## AT4G39200 40S ribosomal protein S25, Arabidopsis thaliana

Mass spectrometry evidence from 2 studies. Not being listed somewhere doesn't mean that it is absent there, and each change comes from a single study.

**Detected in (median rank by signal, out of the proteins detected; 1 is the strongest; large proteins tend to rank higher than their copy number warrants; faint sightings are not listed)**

* seed | no. 730 of 1400 (1 study)

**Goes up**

* top1top2 double knockout vs wild type Col-0, in endogenous peptides extracted from leaves of 6-week-old Arabidopsis thaliana plants: 4.6-fold (n=3)
* 26 h vs 6 h after imbibition, in seeds of Arabidopsis thaliana Col-0: 3.8-fold (n=3)
* 48 h vs 26 h after imbibition, in seeds of Arabidopsis thaliana Col-0: 2.5-fold (n=3)
* 72 h vs 48 h after imbibition, in seeds of Arabidopsis thaliana Col-0: 1.5-fold (n=3)